Hordeum vulgare Uncharacterized protein (A0A287T3T5)

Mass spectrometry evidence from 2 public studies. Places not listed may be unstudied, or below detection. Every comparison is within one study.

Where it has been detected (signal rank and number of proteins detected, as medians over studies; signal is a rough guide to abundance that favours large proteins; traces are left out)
• root tip | #280 of 3900 (1 study)
• shoot | #200 of 1800 (1 study)
• root | #580 of 1900 (1 study)

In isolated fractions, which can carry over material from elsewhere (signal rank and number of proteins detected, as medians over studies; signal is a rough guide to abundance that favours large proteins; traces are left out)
• root tip, chromosomes | #340 of 3400 (1 study)
• root tip, chromosome-depleted fraction | #390 of 4200 (1 study)

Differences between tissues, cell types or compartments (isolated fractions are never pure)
• shoot vs root, untreated, in Hordeum vulgare: 3.6x higher (n=3)